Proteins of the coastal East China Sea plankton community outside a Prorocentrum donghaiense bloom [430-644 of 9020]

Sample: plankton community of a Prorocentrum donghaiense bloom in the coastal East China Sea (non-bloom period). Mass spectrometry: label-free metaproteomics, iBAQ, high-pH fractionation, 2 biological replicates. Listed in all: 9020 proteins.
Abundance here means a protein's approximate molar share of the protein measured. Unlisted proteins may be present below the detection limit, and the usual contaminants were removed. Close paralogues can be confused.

| id | description | organism | share (%) |
| --- | --- | --- | --- |
| CL14123.Contig1_All | 1-357 27 1097 photosystem II protein D2 | Lingulodinium polyedrum | 0.038 |
| CL9735.Contig1_All | 1-274 104 925 chloroplast adenylate kinase | Heterocapsa triquetra | 0.038 |
| CL26487.Contig1_All |  |  | 0.038 |
| CL19928.Contig1_All | 1-247 22 762 hypothetical protein THAOC_04469 | Thalassiosira oceanica | 0.038 |
| CL4599.Contig5_All | 1-360 40 1119 photosystem II reaction center protein D1 | Thalassiosira pseudonana | 0.038 |
| CL6017.Contig2_All | 1-221 101 763 FKBP type peptidylprolyl isomerase | Emiliania huxleyi | 0.038 |
| CL63042.Contig1_All | 1-126 62 439 hypothetical protein | Pfiesteria piscicida | 0.037 |
| Unigene3386_All | 1-152 124 579 endoribonuclease l-psp | Nannochloropsis gaditana | 0.037 |
| ADK-B | 1-198 148 741 Adenylate kinase B | Oryza sativa | 0.037 |
| CL2219.Contig1_All | 1-392 25 1200 phosphoribulokinase | Thalassiosira pseudonana | 0.037 |
| Unigene175156_All | 1-115 28 372 large subunit ribosomal protein L22e | Nannochloropsis gaditana | 0.037 |
| Unigene159057_All | 1-164 135 626 predicted protein | Phaeodactylum tricornutum | 0.037 |
| Unigene3465_All | 1-119 229 585 conserved unknown protein | Ectocarpus siliculosus | 0.037 |
| Unigene3233_All | 1-155 1 465 peridin-chlorophyll a protein precursor | Amphidinium carterae | 0.037 |
| CL65239.Contig2_All | 1-197 506 1096 unknown | Heterocapsa rotundata | 0.037 |
| CL23413.Contig5_All | 1-357 118 1188 chloroplast phosphoglycerate kinase | Heterocapsa triquetra | 0.037 |
| CL68613.Contig5_All | 1-221 10 672 light harvesting protein | Emiliania huxleyi | 0.037 |
| Unigene97679_All | 1-315 431 1375 unknown | Symbiodinium sp. C3 | 0.037 |
| CL7068.Contig8_All | 1-133 488 886 L-3-phosphoserine phosphatase | Prorocentrum minimum | 0.037 |
| Unigene96066_All |  |  | 0.037 |
| CL31571.Contig1_All | 1-97 22 312 hypothetical protein EMIHUDRAFT_95337 | Emiliania huxleyi | 0.037 |
| Unigene393244_All | 1-174 2 523 predicted protein | Thalassiosira pseudonana | 0.037 |
| Unigene528624_All | 1-127 2 382 hypothetical protein AURANDRAFT_26261, partial | Aureococcus anophagefferens | 0.036 |
| CL52473.Contig2_All | 1-242 99 824 hypothetical protein CHLNCDRAFT_26444 | Chlorella variabilis | 0.036 |
| Unigene194886_All_1 |  |  | 0.036 |
| CL3181.Contig5_All | 1-207 34 654 hypothetical protein EMIHUDRAFT_447013 | Emiliania huxleyi | 0.036 |
| CL791.Contig3_All | 1-248 18 761 unnamed protein product | Chondrus crispus | 0.036 |
| Unigene282036_All | 1-215 29 673 conserved hypothetical protein | Noctiluca scintillans | 0.036 |
| Unigene156834_All |  |  | 0.036 |
| CL5173.Contig2_All | 1-163 38 526 conserved unknown protein | Ectocarpus siliculosus | 0.036 |
| Unigene116338_All | 1-187 21 581 component of cytosolic 80S ribosome and 40S small subunit | Volvox carteri | 0.036 |
| Unigene158342_All | 1-164 601 1092 peroxiredoxin, bacteria-like protein | Micromonas pusilla | 0.036 |
| CL48754.Contig3_All | 1-226 167 844 Adenylyl-sulfate kinase, APSK | Chondrus crispus | 0.036 |
| CL44164.Contig2_All | 1-108 4 327 hypothetical protein EMIHUDRAFT_438269 | Emiliania huxleyi | 0.035 |
| CL17820.Contig5_All | 1-196 156 743 unknown | Prorocentrum minimum | 0.035 |
| CL17048.Contig2_All | 1-126 48 425 unknown | Lotus japonicus | 0.035 |
| CL3686.Contig16_All | 1-192 85 660 hypothetical protein AURANDRAFT_27836 | Aureococcus anophagefferens | 0.035 |
| CL8337.Contig3_All | 1-78 2 235 predicted protein | Thalassiosira pseudonana | 0.035 |
| Unigene3707_All | 1-125 6 380 hypothetical protein H632_c685p1 | Helicosporidium sp. ATCC 50920 | 0.035 |
| Unigene116964_All | 1-513 124 1662 heat shock protein 70 | Galdieria sulphuraria | 0.035 |
| Unigene163562_All | 1-71 38 250 hypothetical protein CL931Contig1_02, partial | Pinus taeda | 0.035 |
| CL62776.Contig6_All | 1-210 8 637 fucoxanthin chlorophyll a/c binding protein | Cyclotella cryptica | 0.035 |
| Unigene119255_All | 1-298 133 1026 myosin-like protein | Phytophthora infestans | 0.035 |
| Unigene18420_All |  |  | 0.035 |
| CL26153.Contig5_All |  |  | 0.035 |
| CL31807.Contig1_All | 1-188 40 603 small subunit ribosomal protein S7e_1, cytoplasmic | Guillardia theta | 0.035 |
| Unigene177510_All | 1-363 65 1153 chloroplast peridinin-chlorophyll a-binding protein precursor | Alexandrium tamarense | 0.034 |
| CL67797.Contig1_All | 1-112 51 386 predicted protein | Physcomitrella patens | 0.034 |
| Unigene2024_All |  |  | 0.034 |
| CL146.Contig5_All | 1-153 13 471 hypothetical protein AURANDRAFT_22626 | Aureococcus anophagefferens | 0.034 |
| CL57235.Contig2_All | 1-182 94 639 PREDICTED: ER membrane protein complex subunit 7 homolog | Musa acuminata | 0.034 |
| Unigene137270_All | 1-82 96 341 cytosolic fructose-1,6-biphosphatase | Alexandrium fundyense | 0.034 |
| CL7490.Contig4_All | 1-327 101 1081 chloroplast O-methyltransferase | Karlodinium veneficum | 0.034 |
| Unigene422102_All | 1-121 42 404 RL35, ribosomal protein 35 60S large ribosomal subunit | Thalassiosira pseudonana | 0.034 |
| CL29999.Contig2_All | 1-118 51 404 photosystem II CP47 chlorophyll apoprotein (chloroplast) | Thalassiosira weissflogii | 0.034 |
| CL49325.Contig4_All | 1-172 9 524 predicted protein | Phaeodactylum tricornutum | 0.034 |
| CL25611.Contig5_All | 1-216 91 738 ribosomal protein L1p/L10e | Helicosporidium sp. ATCC 50920 | 0.034 |
| CL24166.Contig4_All | 1-148 52 495 unknown | Noctiluca scintillans | 0.033 |
| CL1771.Contig2_All | 1-114 212 553 predicted protein | Thalassiosira pseudonana | 0.033 |
| CL271.Contig23_All | 1-270 70 879 50S ribosomal protein L7Ae | Saprolegnia diclina | 0.033 |
| CL39377.Contig1_All | 1-232 84 779 conserved hypothetical protein | Prorocentrum minimum | 0.033 |
| Unigene154758_All | 1-308 27 950 60S acidic ribosomal protein P0 | Phaseolus vulgaris | 0.033 |
| Unigene157162_All | 1-441 110 1432 hypothetical protein EMIHUDRAFT_420746 | Emiliania huxleyi | 0.033 |
| CL34219.Contig2_All | 1-55 1 165 precursor cytochrome c6 | Chlorella vulgaris | 0.033 |
| CL66366.Contig23_All | 1-108 88 411 40S ribosomal protein S25 | Pfiesteria piscicida | 0.033 |
| Unigene117036_All | 1-447 1 1341 heat shock protein 70B | Chlamydomonas reinhardtii | 0.033 |
| Unigene147567_All | 1-323 124 1092 NADH-malate dehydrogenase | Pyropia haitanensis | 0.033 |
| CL33583.Contig4_All |  |  | 0.033 |
| CL4394.Contig27_All | 1-993 132 3110 hypothetical protein GUITHDRAFT_155429 | Guillardia theta | 0.033 |
| CL11163.Contig2_All | 1-315 42 986 Sideroflexin | Emiliania huxleyi | 0.033 |
| Unigene90818_All | 1-147 61 501 40S ribosomal protein S18, partial | Prorocentrum minimum | 0.033 |
| CL22963.Contig1_All | 1-294 60 941 hypothetical protein CHLNCDRAFT_25269 | Chlorella variabilis | 0.032 |
| Unigene70550_All | 1-282 5 850 hypothetical protein GUITHDRAFT_88345 | Guillardia theta | 0.032 |
| Unigene135868_All |  |  | 0.032 |
| Unigene676254_All | 1-54 1 162 small nuclear ribonucleoprotein polypeptide G | Pfiesteria piscicida | 0.032 |
| CL143.Contig2_All | 1-160 206 685 PREDICTED: ATP synthase subunit b&apos | Oryza brachyantha | 0.032 |
| Unigene103612_All | 1-244 104 835 PREDICTED: 3-oxoacyl-[acyl-carrier-protein] reductase FabG-like | Cucumis sativus | 0.032 |
| Unigene458783_All |  |  | 0.032 |
| Unigene497072_All | 1-74 18 239 histone H2B isoform 1b | Phaeodactylum tricornutum | 0.032 |
| Unigene174748_All | 1-194 18 599 PREDICTED: 60S ribosomal protein L9-like | Cicer arietinum | 0.032 |
| CL67248.Contig2_All | 1-662 58 2043 light-harvesting polyprotein precursor | Amphidinium carterae | 0.032 |
| Unigene118524_All | 1-92 130 405 histone h4 | Nannochloropsis gaditana | 0.032 |
| Unigene80025_All | 1-94 12 293 trichocyst-like protein 1 | Pyrenomonas helgolandii | 0.031 |
| Unigene81498_All |  |  | 0.031 |
| Unigene420921_All |  |  | 0.031 |
| CL1725.Contig8_All | 1-880 107 2746 hypothetical protein VOLCADRAFT_75431 | Volvox carteri | 0.031 |
| Unigene22661_All | 1-248 3 746 chloroplast transketolase | Heterocapsa triquetra | 0.031 |
| Unigene91201_All | 1-199 24 620 fucoxanthin chlorophyll a/c binding protein | Pleurochrysis carterae | 0.031 |
| Unigene74058_All | 1-461 12 1394 unnamed protein product | Blastocystis hominis | 0.031 |
| Unigene3793_All | 1-145 396 830 chloroplast 50S ribosomal protein L13 | Pavlova lutheri | 0.031 |
| Unigene161138_All |  |  | 0.031 |
| Unigene77182_All |  |  | 0.031 |
| Unigene79298_All | 1-471 130 1542 hypothetical protein GUITHDRAFT_64866 | Guillardia theta | 0.031 |
| Unigene821_All | 1-304 35 946 chloroplast cytochrome f | Heterocapsa triquetra | 0.031 |
| CL25065.Contig1_All | 1-214 54 695 hypothetical protein PRUPE_ppa011280mg | Prunus persica | 0.031 |
| Unigene56132_All | 1-106 11 328 histone H2B | Thalassiosira pseudonana | 0.031 |
| CL1068.Contig7_All | 1-251 191 943 chloroplast ribose-5-phosphate isomerase | Heterocapsa triquetra | 0.031 |
| CL7705.Contig5_All | 1-180 95 634 ADP-ribosylation factor-like protein 3 | Oxyrrhis marina | 0.031 |
| Unigene179408_All | 1-242 246 971 conserved unknown protein | Ectocarpus siliculosus | 0.031 |
| Unigene132148_All |  |  | 0.031 |
| Unigene117644_All | 1-240 126 845 hypothetical protein JCGZ_08960 | Jatropha curcas | 0.03 |
| Unigene108493_All | 1-119 40 396 hypothetical protein AURANDRAFT_36910 | Aureococcus anophagefferens | 0.03 |
| Unigene81606_All | 1-241 88 810 predicted protein | Physcomitrella patens | 0.03 |
| CL37498.Contig3_All | 1-230 93 782 conserved unknown protein | Ectocarpus siliculosus | 0.03 |
| CL11727.Contig3_All | 1-342 372 1397 photochlorophyllide reductase subunit L (chloroplast) | Trebouxiophyceae sp. MX-AZ01 | 0.03 |
| Unigene156610_All | 1-264 70 861 manganese superoxide dismutase | Symbiodinium sp. C15 | 0.03 |
| Unigene156992_All | 1-388 107 1270 60S ribosomal protein L3 | Saprolegnia parasitica | 0.03 |
| CL5329.Contig6_All |  | Ectocarpus siliculosus | 0.03 |
| Unigene125996_All | 1-152 17 472 hypothetical protein THAOC_01144 | Thalassiosira oceanica | 0.03 |
| CL43470.Contig2_All | 1-215 18 662 light-harvesting Chl a protein 10 | Guillardia theta | 0.03 |
| Unigene59663_All | 1-303 99 1007 hypothetical protein GUITHDRAFT_92876 | Guillardia theta | 0.03 |
| Unigene81903_All | 1-212 72 707 mitochondrial glyco protein, partial | Coccomyxa subellipsoidea | 0.03 |
| CL19559.Contig2_All | 1-200 6 605 light-harvesting protein, partial | Symbiodinium sp. C3 | 0.03 |
| Unigene368866_All |  |  | 0.029 |
| Unigene59209_All | 1-209 77 703 ubiquitin-superoxide dismutase fusion protein | Guillardia theta | 0.029 |
| CL46046.Contig7_All | 1-262 1095 1880 rhodopsin | Polarella glacialis | 0.029 |
| CL1772.Contig1_All | 1-274 29 850 hypothetical protein THAOC_32592 | Thalassiosira oceanica | 0.029 |
| Unigene303636_All | 1-167 22 522 putative plastid light harvesting protein isoform 39 | Aureococcus anophagefferens | 0.029 |
| CL24765.Contig5_All | 1-440 32 1351 predicted protein | Thalassiosira pseudonana | 0.029 |
| CL2150.Contig4_All | 1-733 1353 3551 hypothetical protein GUITHDRAFT_84453 | Guillardia theta | 0.029 |
| Unigene66110_All | 1-256 53 820 light harvesting protein | Emiliania huxleyi | 0.029 |
| Unigene450830_All |  |  | 0.029 |
| CL10424.Contig4_All | 1-203 181 789 conserved hypothetical protein | Noctiluca scintillans | 0.029 |
| CL214.Contig22_All | Ribulose bisphosphate carboxylase, chloroplastic | Heterocapsa triquetra | 0.029 |
| Unigene53108_All | 1-105 6 320 predicted protein | Thalassiosira pseudonana | 0.029 |
| Unigene422969_All | 1-160 32 511 centrin | Ochromonas danica | 0.029 |
| Unigene534211_All | 1-172 20 535 hypothetical protein EMIHUDRAFT_445032 | Emiliania huxleyi | 0.029 |
| CL68026.Contig2_All |  |  | 0.029 |
| Unigene40423_All | 1-404 118 1329 hypothetical protein AURANDRAFT_28673 | Aureococcus anophagefferens | 0.028 |
| Unigene134183_All |  |  | 0.028 |
| Unigene280772_All | 1-175 3 527 hypothetical protein AURANDRAFT_27009 | Aureococcus anophagefferens | 0.028 |
| CL6421.Contig3_All | 1-312 254 1189 fructose 1,6 biphosphate aldolase | Amphidinium carterae | 0.028 |
| Unigene31469_All | 1-123 64 432 ribosomal protein L22 | Karlodinium veneficum | 0.028 |
| Unigene109453_All | 1-209 30 656 60S ribosomal protein L13-1-like | Glycine max | 0.028 |
| CL33693.Contig3_All | 1-189 47 613 ribosomal protein S7 | Amphidinium carterae | 0.028 |
| Unigene115624_All |  |  | 0.028 |
| CL46570.Contig12_All | 1-409 52 1278 fructose-1,6-bisphosphate aldolase class II | Emiliania huxleyi | 0.028 |
| CL6421.Contig7_All | 1-235 105 809 fructose-1,6-bisphosphate aldolase | Emiliania huxleyi | 0.028 |
| CL12958.Contig3_All | 1-348 2 1045 ALAD-domain-containing protein | Coccomyxa subellipsoidea | 0.028 |
| Unigene20685_All | 1-259 108 884 flagellar associated protein | Chlamydomonas reinhardtii | 0.027 |
| Unigene101836_All | 1-150 414 863 PREDICTED: peroxiredoxin Q, chloroplastic-like | Phoenix dactylifera | 0.027 |
| Unigene495683_All |  |  | 0.027 |
| CL26282.Contig3_All | 1-175 96 620 29 kDa ribonucleoprotein B, chloroplastic | Nicotiana sylvestris | 0.027 |
| Unigene105375_All | 1-301 14 916 hypothetical protein Csa_6G366440 | Cucumis sativus | 0.027 |
| Unigene177715_All | 1-181 199 741 PREDICTED: uncharacterized protein LOC103486227 | Cucumis melo | 0.027 |
| CL67217.Contig1_All | 1-391 9 1181 60S ribosomal protein L3 | Phytophthora infestans | 0.027 |
| CL61173.Contig1_All | 1-372 72 1187 predicted protein | Micromonas sp. RCC299 | 0.027 |
| CL26224.Contig1_All |  |  | 0.027 |
| Unigene24_All | 1-195 1 585 light-harvesting protein, partial | Symbiodinium sp. C3 | 0.027 |
| Unigene689607_All |  |  | 0.027 |
| CL3620.Contig2_All | 1-108 140 463 unknown protein | Heterocapsa triquetra | 0.027 |
| Unigene77813_All | 1-118 3 356 chlorophyll A-C binding protein | Pyrocystis lunula | 0.027 |
| CL6497.Contig3_All | 1-572 650 2365 cell division protein | Rhodomonas salina | 0.027 |
| CL68738.Contig3_All | 1-569 3 1709 TPA_inf: chloroplast light-harvesting complex II protein precursor Lhcbm6 | Euglena gracilis | 0.027 |
| CL47333.Contig1_All | 1-210 99 728 unknown protein | Heterocapsa triquetra | 0.027 |
| CL50915.Contig1_All | 1-442 169 1494 unknown | Picea sitchensis | 0.027 |
| Unigene181105_All | 1-210 156 785 hypothetical protein EMIHUDRAFT_441908 | Emiliania huxleyi | 0.026 |
| CL8784.Contig1_All |  |  | 0.026 |
| Unigene444606_All |  |  | 0.026 |
| CL56561.Contig2_All | 1-189 63 629 unknown | Prorocentrum minimum | 0.026 |
| CL66758.Contig8_All | 1-78 2 235 hypothetical protein EMIHUDRAFT_108051 | Emiliania huxleyi | 0.026 |
| Unigene196204_All | 1-440 52 1371 beta-tubulin | Phytophthora infestans | 0.026 |
| Unigene526254_All |  |  | 0.026 |
| Unigene139416_All | 1-107 449 769 ribosomal protein L20 (chloroplast) | Nephroselmis astigmatica | 0.026 |
| CL5075.Contig1_All |  | Brassica napus | 0.026 |
| CL15067.Contig1_All | 1-210 120 749 hypothetical protein THAOC_04394 | Thalassiosira oceanica | 0.026 |
| CL37497.Contig4_All | 1-109 2 328 light harvesting protein lhcf4 | Saccharina latissima | 0.026 |
| Unigene80524_All | 1-934 96 2897 putative T7-like RNA polymerase | Heterocapsa triquetra | 0.026 |
| Unigene176018_All | 1-647 4 1944 TPA_inf: chloroplast light-harvesting complex II protein precursor Lhcbm6 | Euglena gracilis | 0.026 |
| Unigene118168_All | 1-224 99 770 eukaryotic initiation factor 4E | Pfiesteria piscicida | 0.026 |
| Unigene43924_All | 1-192 62 637 ribosomal protein L18, component of cytosolic 80S ribosome and 60S large subunit | Chlamydomonas reinhardtii | 0.026 |
| Unigene542_All | 1-297 1 891 hypothetical protein Naga_100011g69 | Nannochloropsis gaditana | 0.026 |
| Unigene19376_All | 1-202 231 836 ATP synthase F1, delta subunit | Aphanomyces invadans | 0.026 |
| CL8632.Contig1_All | 1-90 1 270 hypothetical protein THAOC_15581 | Thalassiosira oceanica | 0.026 |
| CL353.Contig2_All | 1-306 71 988 oxygen-evolving enhancer protein 1 precursor | Thalassiosira pseudonana | 0.026 |
| Unigene288347_All | 1-107 43 363 centrin | Amphidinium carterae | 0.026 |
| CL65043.Contig10_All | 1-350 183 1232 pyruvate kinase | Dictyopteris undulata | 0.026 |
| CL51577.Contig2_All_3 |  |  | 0.025 |
| Unigene71039_All | 1-151 40 492 40S ribosomal protein S18, partial | Prorocentrum minimum | 0.025 |
| CL10285.Contig5_All | 1-162 63 548 RL21, ribosomal protein 21, 60S large ribosomal subunit | Thalassiosira pseudonana | 0.025 |
| CL6852.Contig1_All | 1-165 212 706 predicted protein | Physcomitrella patens | 0.025 |
| Unigene42060_All | 1-95 105 389 hypothetical protein SDRG_09310 | Saprolegnia diclina | 0.025 |
| CL6427.Contig4_All | 1-150 15 464 predicted protein | Phaeodactylum tricornutum | 0.025 |
| Unigene82899_All | 1-75 188 412 PREDICTED: glycine-rich protein 2-like | Solanum tuberosum | 0.025 |
| CL4594.Contig4_All | 1-108 51 374 hypothetical protein EMIHUDRAFT_362850 | Emiliania huxleyi | 0.025 |
| Unigene42550_All | 1-190 219 788 thylakoid lumenal 25.6kDa protein like, chloroplast precursor | Micromonas sp. RCC299 | 0.025 |
| Unigene280318_All |  |  | 0.025 |
| Unigene174909_All | 1-142 54 479 PREDICTED: 40S ribosomal protein S16-like isoform X1 | Cicer arietinum | 0.025 |
| Unigene98390_All | 1-422 156 1421 glutamate semialdehyde synthase | Amphidinium carterae | 0.025 |
| CL50008.Contig3_All | 1-101 63 365 RNA-binding protein | Karlodinium veneficum | 0.025 |
| CL67601.Contig2_All | 1-198 3 596 malate dehydrogenase | Heterocapsa triquetra | 0.025 |
| CL51286.Contig2_All | 1-333 157 1155 predicted protein | Micromonas sp. RCC299 | 0.024 |
| CL33977.Contig2_All | 1-72 29 244 predicted protein | Hordeum vulgare | 0.024 |
| CL47629.Contig3_All |  | Chlamydomonas reinhardtii | 0.024 |
| CL68931.Contig1_All | 1-559 47 1723 mitochondrial ATP synthase F1 alpha subunit-like protein 1 | Karlodinium veneficum | 0.024 |
| Unigene4978_All | 1-145 3 437 putative fructose-bisphosphate aldolase 3, chloroplastic | Auxenochlorella protothecoides | 0.024 |
| CL20925.Contig2_All | 1-98 6 299 40s ribosomal protein s8 | Nannochloropsis gaditana | 0.024 |
| CL68692.Contig2_All |  |  | 0.024 |
| CL68000.Contig1_All | 1-216 79 726 predicted protein | Thalassiosira pseudonana | 0.024 |
| CL55335.Contig1_All | 1-301 327 1229 enoyl-reductase | Thalassiosira pseudonana | 0.024 |
| CL63104.Contig3_All | 1-457 100 1470 predicted protein | Physcomitrella patens | 0.024 |
| Unigene77716_All |  |  | 0.024 |
| Unigene120274_All |  | Crypthecodinium cohnii | 0.024 |
| CL2361.Contig4_All | 1-426 52 1329 mitochondrial cytochrome b2-like protein 1, partial | Karlodinium veneficum | 0.024 |
| Unigene24978_All | 1-205 3 617 predicted protein | Micromonas pusilla | 0.024 |
| Unigene113399_All | 1-145 67 501 predicted protein | Thalassiosira pseudonana | 0.024 |
| Unigene308925_All | 1-216 34 681 protein fucoxanthin chlorophyll a/c protein | Phaeodactylum tricornutum | 0.024 |
| Unigene446517_All | 1-84 9 260 NADH:ubiquinone oxidoreductase 11 kDa subunit | Chlamydomonas reinhardtii | 0.023 |
| Unigene23376_All | 1-142 78 503 hypothetical protein CHLNCDRAFT_134163 | Chlorella variabilis | 0.023 |
| Unigene386941_All |  |  | 0.023 |
| Unigene126956_All | 1-176 173 700 predicted protein | Micromonas sp. RCC299 | 0.023 |
| Unigene141390_All | 1-179 137 673 chloroplast light harvesting complex protein | Heterocapsa triquetra | 0.023 |
| CL59147.Contig2_All | 1-149 27 473 hypothetical protein THAOC_23991 | Thalassiosira oceanica | 0.023 |
| CL9521.Contig1_All | 1-206 63 680 unknown protein | Heterocapsa triquetra | 0.023 |
| CL37465.Contig2_All | 1-179 43 579 extrinsic protein in photosystem II | Chaetoceros gracilis | 0.023 |